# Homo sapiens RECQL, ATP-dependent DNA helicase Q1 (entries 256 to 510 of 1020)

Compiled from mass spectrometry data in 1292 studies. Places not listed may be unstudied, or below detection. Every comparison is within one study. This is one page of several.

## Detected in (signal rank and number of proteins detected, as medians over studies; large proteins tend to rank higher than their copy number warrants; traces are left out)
- SK-N-BE(2) cells | #890 of 6600 (2 studies, 880 to 900)
- BxPC-3 cells | #640 of 3300 (3 studies, 640 to 1200)
- bone marrow stromal stem cells | #670 of 3700 (1 study)
- RPE1 cells | #610 of 3000 (5 studies, 370 to 1100)
- HPB-ALL cells | #630 of 3200 (1 study)
- KM12C cells | #910 of 6800 (1 study)
- neuroepithelial stem cells | #630 of 3200 (1 study)
- PC-3 cells | #890 of 6400 (9 studies, middle half 600 to 1100)
- OVCAR-8 cells | #870 of 6000 (3 studies, 720 to 1400)
- cancer-associated fibroblasts | #920 of 6700 (2 studies, 710 to 1100)
- glioma stem cells | #940 of 7000 (3 studies, 620 to 1000)
- SK-N-BE(2) cells (Homo sapiens with Human alphaherpesvirus 3) | #840 of 5600 (1 study)
- Ewing sarcoma xenograft tumors (Homo sapiens with Mus musculus) | #840 of 5600 (1 study)
- SCaBER cells | #820 of 5400 (1 study)
- SK-N-SH cells (Homo sapiens with West Nile virus) | #640 of 3200 (1 study)
- dermal lymphatic endothelial cells | #770 of 4600 (1 study)
- PEER cells | #660 of 3400 (1 study)
- HUVEC | #890 of 6000 (7 studies, 520 to 1300)
- LN-229 cells | #510 of 2000 (2 studies, 420 to 590)
- WPMY-1 cells | #630 of 3100 (1 study)
- hepatic stellate cells | #920 of 6400 (1 study)
- macrophages | #700 of 3600 (2 studies, 330 to 1100)
- skin fibroblasts | #730 of 3900 (10 studies, middle half 600 to 890)
- 293T cells | #850 of 5400 (2 studies, 830 to 880)
- 22Rv1 cells | #830 of 5100 (8 studies, middle half 450 to 940)
- Panc 10.05 cells | #860 of 5500 (1 study)
- HMy2.C1R cells | #1000 of 7700 (1 study)
- KM12L4a cells | #880 of 5600 (1 study)
- thoracic aorta | #970 of 6800 (1 study)
- BLM cells | #1000 of 7700 (1 study)
- AML blasts | #900 of 5800 (2 studies, 740 to 1100)
- pancreatic tumor | #840 of 5100 (4 studies, 570 to 980)
- tumor | #940 of 6200 (1 study)
- SK-N-SH cells (Homo sapiens with Japanese encephalitis virus) | #670 of 3200 (1 study)
- gingival fibroblasts (Homo sapiens with Human alphaherpesvirus 1) | #860 of 5200 (1 study)
- BJ fibroblasts | #600 of 2500 (1 study)
- skin-derived mast cells | #770 of 4100 (1 study)
- BT-474 cells | #920 of 5800 (4 studies, 570 to 1600)
- RC-K8 cells | #1100 of 7800 (1 study)
- SK-N-SH cells | #710 of 3300 (1 study)
- SK-MEL-147 cells | #1100 of 8000 (1 study)
- gastric cancer cell lines | #1100 of 7500 (1 study)
- MM.1S cells | #930 of 5600 (8 studies, middle half 800 to 1200)
- liver metastasis | #1000 of 7000 (1 study)
- RD cells (Homo sapiens with Enterovirus A71) | #630 of 2600 (1 study)
- lung microvascular endothelial cells | #840 of 4600 (1 study)
- mesenchymal stem cells | #860 of 4800 (4 studies, 750 to 890)
- UMRC-2 cells | #610 of 2400 (1 study)
- Tig120 fibroblasts | #740 of 3500 (1 study)
- HBEC3-KT cells | #850 of 4600 (1 study)
- iPSC-derived endothelial cells | #1000 of 6700 (1 study)
- pancreatic cancer cells | #1000 of 6300 (3 studies, 710 to 2300)
- MCF10A cells | #940 of 5600 (9 studies, middle half 620 to 1400)
- iPSC-derived cardioids | #850 of 4600 (1 study)
- HEL92.1.7 cells | #960 of 5800 (1 study)
- ovarian tumor | #1100 of 7300 (3 studies, 730 to 1400)
- 92-1 cells | #690 of 2900 (1 study)
- SH-SY5Y cells | #1100 of 7100 (15 studies, middle half 740 to 1400)
- iPSC-derived podocytes | #740 of 3400 (1 study)
- iPSC-derived myoblasts | #970 of 5700 (1 study)
- CD4+ T cells | #920 of 5200 (4 studies, 470 to 1900)
- HEK293A cells | #850 of 4400 (1 study)
- iPSC-derived cardiac cells | #1100 of 6800 (1 study)
- A2780 cells | #1100 of 7300 (3 studies, 910 to 1300)
- peripheral blood AML blasts | #960 of 5500 (1 study)
- WM-266-4 cells | #640 of 2500 (1 study)
- limbal epithelial stem cells | #830 of 4100 (1 study)
- T-ALL cells | #1100 of 7500 (1 study)
- coronary artery endothelial cells | #810 of 3900 (4 studies, 540 to 1700)
- EOL-1 cells | #1000 of 5900 (1 study)
- A1847 cells | #870 of 4400 (1 study)
- ERα-CALUX cells | #900 of 4700 (1 study)
- Huh7 cells (Homo sapiens with Severe acute respiratory syndrome coronavirus 2) | #1000 of 5900 (2 studies, 850 to 1200)
- 143B cells | #880 of 4500 (1 study)
- UT-7 cells | #1000 of 5900 (1 study)
- MDA-MB-468 cells | #990 of 5600 (5 studies, 520 to 1800)
- olfactory neuroepithelial cells | #720 of 2900 (1 study)
- TT cells | #1200 of 8100 (1 study)
- glioblastoma stem cells | #780 of 3400 (1 study)
- SNU-387 cells | #1100 of 6300 (2 studies, 750 to 1400)
- BT40 cells | #910 of 4600 (1 study)
- SW48 cells | #770 of 3400 (1 study)
- myoblasts | #690 of 2700 (2 studies, 440 to 940)
- RS4;11 cells | #1000 of 5800 (1 study)
- intermediate monocytes | #860 of 4100 (1 study)
- skeletal muscle myotubes | #780 of 3400 (2 studies, 570 to 990)
- bone marrow mesenchymal stromal cells | #930 of 4800 (2 studies, 600 to 1300)
- OMM2.3 cells | #770 of 3300 (1 study)
- astrocytes | #840 of 4000 (3 studies, 590 to 1600)
- thrombus | #640 of 2300 (1 study)
- medulloblastoma | #1200 of 7700 (2 studies, 1100 to 1200)
- adipose-derived stem cells | #740 of 3100 (1 study)
- SIG-M5 cells | #1000 of 5800 (1 study)
- WI-38 cells | #680 of 2500 (1 study)
- LS180 cells | #1400 of 11000 (1 study)
- JeKo-1 cells | #1000 of 5500 (1 study)
- THP-1 macrophages | #950 of 4800 (8 studies, middle half 850 to 1100)
- LNCaP cells | #1100 of 6000 (7 studies, 470 to 1200)
- LM2 cells | #1200 of 7400 (1 study)
- esophagus | #1000 of 5800 (3 studies, 890 to 1900)
- DLD-1 cells | #850 of 3800 (9 studies, middle half 700 to 930)
- NIH:OVCAR-3 cells | #970 of 4900 (1 study)
- synovial fibroblasts | #1100 of 6000 (1 study)
- RH36 cells | #900 of 4300 (1 study)
- trophectoderm stem cells | #760 of 3000 (1 study)
- NCI-H1650 cells | #800 of 3300 (1 study)
- mature monocyte-derived dendritic cells | #860 of 3800 (1 study)
- OPM-2 cells | #1300 of 8100 (1 study)
- olfactory mucosa | #810 of 3300 (1 study)
- MV4-11 cells | #1100 of 6300 (6 studies, 1000 to 2400)
- medulloblastoma tumor | #1300 of 8300 (1 study)
- UPMM3 cells | #800 of 3200 (1 study)
- 451Lu cells | #890 of 4000 (1 study)
- KGN cells | #900 of 4100 (3 studies, 700 to 1300)
- RPMI-8226 cells | #1100 of 6200 (2 studies, 780 to 1400)
- SK-HEP-1 cells | #850 of 3600 (1 study)
- SCC-25 cells | #810 of 3300 (1 study)
- HAP1 cells | #1200 of 7000 (12 studies, middle half 980 to 1400)
- liver spheroids | #1100 of 5900 (1 study)
- HEK293 cells | #1100 of 6000 (47 studies, middle half 760 to 1500)
- Panc-1 cells | #1100 of 5600 (8 studies, middle half 890 to 1200)
- induced neurons | #1200 of 6700 (4 studies, 870 to 1500)
- NCI-H1975 cells | #1100 of 5500 (2 studies, 680 to 1400)
- VM-Cub-1 cells | #700 of 2400 (1 study)
- Kasumi-1 cells | #970 of 4500 (3 studies, 410 to 1300)
- T47D cells | #950 of 4300 (8 studies, middle half 730 to 1100)
- Caki-1 cells | #770 of 2800 (2 studies, 510 to 1000)
- intrahepatic cholangiocarcinoma cell lines | #750 of 2700 (1 study)
- prostate cancer organoids | #1200 of 7100 (1 study)
- LP-1 cells | #1300 of 8100 (1 study)
- monocytes (Homo sapiens with Zika virus) | #780 of 2800 (1 study)
- HaCaT cells | #920 of 3900 (7 studies, 430 to 1300)
- Caco-2 cells (Homo sapiens with Severe acute respiratory syndrome coronavirus 2) | #1000 of 5100 (4 studies, 420 to 1300)
- brain microvascular endothelial cells | #1000 of 4900 (5 studies, 830 to 1300)
- ME-1 cells | #1100 of 5800 (1 study)
- valve interstitial cells | #1300 of 7600 (1 study)
- HEL cells | #1100 of 5500 (1 study)
- CD34+ bone marrow cells | #950 of 4100 (1 study)
- MDA-MB-435 cells | #670 of 2000 (1 study)
- OVSAHO cells | #1100 of 5000 (1 study)
- mobilized peripheral blood CD34+ cells | #1400 of 8300 (1 study)
- soleus muscle | #1100 of 5800 (1 study)
- neuroblastoma cells | #780 of 2700 (2 studies, 750 to 810)
- MFM223 and MDA-MB-231 cells | #1300 of 6900 (1 study)
- lung tumor | #1000 of 4700 (5 studies, 460 to 1700)
- LNCaP AI cells | #1200 of 6700 (1 study)
- nasal mucosa | #960 of 4000 (1 study)
- patient-derived glioblastoma cells | #980 of 4100 (1 study)
- AML cells | #1200 of 5800 (4 studies, 720 to 3400)
- Huh1 cells | #1200 of 5900 (2 studies)
- UPMM2 cells | #840 of 3000 (1 study)
- AsPC-1 cells | #980 of 4000 (3 studies, 820 to 1200)
- OECM-1 cells | #1300 of 6700 (1 study)
- BT-20 cells | #1200 of 6000 (2 studies, 850 to 1600)
- H292 cells | #640 of 1700 (1 study)
- Jurkat cells | #1200 of 6200 (17 studies, middle half 900 to 1700)
- PC-3 and PC-3M cells | #800 of 2600 (1 study)
- embryonic stem cells | #1300 of 7200 (5 studies, 490 to 1700)
- mature monocyte-derived dendritic cells (Homo sapiens with human herpesvirus 1) | #960 of 3800 (1 study)
- HCA2 fibroblasts | #700 of 2000 (1 study)
- H9 embryonic stem cells | #1100 of 4600 (1 study)
- aortic smooth muscle cells | #1100 of 5300 (1 study)
- H226 cells | #880 of 3100 (1 study)
- SET-2 cells | #1200 of 5900 (1 study)
- dermal fibroblasts | #1200 of 5700 (9 studies, middle half 760 to 1300)
- keratinocytes | #1000 of 4100 (6 studies, 400 to 2700)
- PSN1 cells | #1500 of 8900 (1 study)
- U937 cells | #1200 of 5400 (6 studies, 360 to 1900)
- monocyte-derived mature dendritic cells | #1000 of 3900 (1 study)
- small airway | #820 of 2600 (1 study)
- leukemic stem/progenitor cells | #1400 of 7800 (1 study)
- bone marrow leukemic blasts | #750 of 2200 (1 study)
- HT-29 cells | #1400 of 7100 (6 studies, 980 to 1600)
- A375R cells | #1200 of 5600 (1 study)
- myoblasts (Homo sapiens with Zika virus) | #920 of 3300 (1 study)
- acute myeloid leukemia cells | #1100 of 4300 (1 study)
- HFF cells infected with parasites (Toxoplasma gondii with Homo sapiens) | #1000 of 4000 (1 study)
- NCI-H292 cells | #1300 of 6000 (1 study)
- monocyte-derived mature dendritic cells (Homo sapiens with Human alphaherpesvirus 1) | #1000 of 3900 (1 study)
- Huh7 cells | #1400 of 7300 (10 studies, middle half 1200 to 1700)
- HL-60 cells | #1100 of 4600 (6 studies, 430 to 1900)
- tonsil | #1200 of 5000 (1 study)
- patient-derived tumoroids | #1300 of 6600 (1 study)
- cerebral organoids | #1300 of 6100 (7 studies, 880 to 2500)
- AMO-1 cells | #1000 of 3900 (2 studies, 720 to 1400)
- SK-N-BE(2)-C cells | #1100 of 4700 (1 study)
- iPSC-derived retinal pigment epithelium | #1400 of 7600 (1 study)
- telencephalic organoids | #1300 of 5900 (1 study)
- enteroids | #1300 of 6300 (1 study)
- hematopoietic stem cells | #990 of 3500 (1 study)
- H460 cells | #1200 of 4800 (2 studies, 640 to 1700)
- skin mast cells | #910 of 2900 (1 study)
- neural stem cells | #1600 of 8400 (2 studies, 1100 to 2000)
- OCI-AML5 cells | #1300 of 5900 (1 study)
- double-positive cells | #1300 of 5800 (1 study)
- tumor-associated macrophages | #1200 of 4700 (2 studies, 1000 to 1300)
- cardiac fibroblasts | #970 of 3200 (2 studies, 750 to 1200)
- cartilage | #430 of 620 (1 study)
- iPSC-derived midbrain progenitor cells | #1400 of 6700 (1 study)
- MD55A3 cells | #1500 of 7700 (1 study)
- skin | #1000 of 3400 (10 studies, middle half 820 to 1200)
- KURAMOCHI cells | #1200 of 5100 (1 study)
- cytotrophoblast progenitor cells | #940 of 2900 (1 study)
- RCC4 cells | #1400 of 6300 (1 study)
- A549-ACE2 cells (Homo sapiens with Severe acute respiratory syndrome coronavirus 2) | #1300 of 5700 (3 studies, 280 to 1400)
- SUP-T1 cells | #910 of 2700 (2 studies, 720 to 1100)
- HCC1937 cells | #1100 of 4100 (1 study)
- trophectoderm-like cells | #1600 of 8600 (1 study)
- exocrine pancreas | #1300 of 5800 (2 studies, 1300 to 1400)
- A549-ACE2 cells | #1300 of 5700 (3 studies, 260 to 1400)
- K562 cells | #1400 of 5900 (24 studies, middle half 1000 to 1800)
- microglia | #1500 of 7200 (1 study)
- LUHMES cells | #1200 of 4700 (2 studies, 1100 to 1400)
- iPSC-derived astrocytes | #1500 of 6800 (4 studies, 970 to 1900)
- VCaP cells | #1400 of 6300 (2 studies, 1300 to 1500)
- monocyte-derived macrophages | #1200 of 4300 (9 studies, middle half 860 to 1300)
- gingival epithelial cells | #600 of 1100 (1 study)
- Caco-2 cells | #1200 of 4900 (6 studies, 420 to 1600)
- adipose tissue mast cells | #970 of 3000 (1 study)
- infrarenal aorta | #860 of 2300 (1 study)
- Hs68 cells | #600 of 1200 (1 study)
- testis | #1400 of 5700 (1 study)
- iPS cells | #1000 of 3400 (5 studies, 640 to 1200)
- SGBS preadipocytes | #910 of 2600 (1 study)
- THP-1 cells | #1300 of 5000 (16 studies, middle half 1000 to 1600)
- neural progenitor cells | #1400 of 5700 (5 studies, 800 to 2400)
- neurons | #1400 of 5800 (1 study)
- induced pluripotent stem cells | #1500 of 7300 (18 studies, middle half 1100 to 2100)
- head and neck squamous cell carcinoma tumor | #1700 of 9200 (1 study)
- Patu-T cells | #940 of 2800 (1 study)
- imBMEP-A cells | #1100 of 3500 (1 study)
- OCI-AML2 cells | #1300 of 5200 (2 studies)
- HFF-1 cells | #1200 of 4700 (4 studies, 590 to 1400)
- ovarian carcinoma | #1200 of 4400 (1 study)
- breast | #1200 of 4200 (4 studies, 670 to 1800)
- MEG-01 cells | #1500 of 7300 (2 studies, 1400 to 1700)
- carotid atherosclerotic plaque | #1200 of 4400 (1 study)
- T-REx-293 cells | #1500 of 7100 (2 studies, 680 to 2400)
- MOLM-13 cells | #1300 of 4800 (4 studies, 1200 to 1900)
- OSU-CLL cells | #530 of 840 (1 study)
- A549-ACE2 cells (Homo sapiens with Severe acute respiratory syndrome-related coronavirus) | #1400 of 5700 (1 study)
- A431 cells | #1400 of 6200 (4 studies, 1000 to 1700)
- P12-ICHIKAWA cells | #1100 of 3300 (1 study)
- IGROV1 cells | #1300 of 5200 (1 study)
- CHP-212 cells | #810 of 1900 (1 study)
- fibroblastic foci | #970 of 2700 (1 study)
- OCI cells | #1000 of 2900 (1 study)
- U251 cells | #1400 of 5400 (3 studies, 840 to 1900)
- H4 cells | #1300 of 5100 (1 study)
- choroid plexus organoids | #1500 of 6300 (1 study)
- iPSC-derived macrophages | #1300 of 4500 (4 studies, 770 to 2000)
- monocyte-derived dendritic cells | #880 of 2100 (1 study)
- endometrial stromal cells | #680 of 1300 (1 study)
- bone marrow | #1200 of 3800 (2 studies, 1100 to 1300)
- iPSC-derived cardiomyocyte differentiation culture | #1300 of 4400 (1 study)